H16_A3102 – Glutathione peroxidase in Cupriavidus necator

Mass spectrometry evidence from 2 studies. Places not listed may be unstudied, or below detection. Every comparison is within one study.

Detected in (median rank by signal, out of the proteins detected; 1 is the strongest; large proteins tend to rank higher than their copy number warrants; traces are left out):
* cultured cells	no. 890 of 4100 (1 study)

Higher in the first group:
* Cupriavidus necator H16 strain 2071 autotrophic cultures; 5% CO2 vs 0.05% CO2: 1.8× (n=3)

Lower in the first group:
* Cupriavidus necator H16 cells from substrate-limited chemostats; dilution rate 0.25 per h vs 0.05 per h, both fructose-limited: 3× (n=4)
* Cupriavidus necator H16 cells from substrate-limited chemostats; dilution rate 0.25 per h vs 0.05 per h, both formate-limited: 2.9× (n=4)